Metabolites in placentas of male rat pups from unexposed dams

This sample is the placental tissue of male pups, taken surgically at birth from rat dams that were not dosed with Firemaster 550, a flame retardant mixture containing brominated and organophosphate components. The tissue was frozen and pulverized, and polar metabolites were extracted, methoximated and silylated. Detection used comprehensive two-dimensional gas chromatography coupled to time-of-flight mass spectrometry.

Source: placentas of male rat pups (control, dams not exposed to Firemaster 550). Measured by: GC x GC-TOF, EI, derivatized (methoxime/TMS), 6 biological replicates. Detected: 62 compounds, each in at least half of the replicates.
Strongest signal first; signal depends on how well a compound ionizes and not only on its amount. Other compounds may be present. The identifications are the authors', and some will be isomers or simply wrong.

Alanine; Proline; Phosphate; Pyroglutamic acid; Glycine; Stearic acid; Glutamic acid; Leucine; Succinic acid; Creatine; Valine; Serine; Threonine; Lysine; Isoleucine; Glycerol; Tyrosine; Glutamine; Phenylalanine; 3-Hydroxybutyric acid; Tryptophan; Glucose; Uracil; Citric acid.
Histidine; Aminomalonic acid; 1,5-Anhydroglucitol; Malic acid; Fructose; Aspartic acid; N-Methylalanine; Ornithine; Benzoic acid; Uric acid; Enolpyruvate; Guanosine; Glucose 1-phosphate; Arachidic acid; 2-Hydroxybutyric acid; N-Acetylaspartic acid; Urea; Uridine; UDP-N-acetylglucosamine; N-Acetylgalactosamine; Heptadecanoic acid; Glycolic acid; Cystine; 4-Hydroxyproline.
beta-Alanine; Behenic acid; Myristic acid; Linoleic acid; 2-Oxoglutaric acid; Palmitoleic acid; Shikimic acid; MG 16:0; Pelargonic acid; Salicylic acid; Octadecanol; MG 18:0; Glucose 6-phosphate; Hexose 6-phosphate.

Alanine stands well above every other compound, followed by proline, phosphate, pyroglutamic acid and glycine, and the branched-chain and other essential amino acids also rank high. Creatine and the citric acid cycle intermediates succinic, citric and malic acid are detected. Some pyroglutamic acid can arise from glutamine and glutamate during sample derivatization.